Mesocricetus auratus Amine oxidase (Maoa)

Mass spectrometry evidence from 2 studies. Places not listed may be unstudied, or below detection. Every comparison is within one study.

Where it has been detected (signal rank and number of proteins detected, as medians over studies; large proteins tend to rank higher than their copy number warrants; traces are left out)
inferior colliculus | no. 700 of 5000 (1 study)
BHK-21 cells | no. 1300 of 7000 (1 study)

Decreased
4 °C cold exposure vs 37 °C, in hamster BHK-21 fibroblast cells: 1.4-fold (n=4)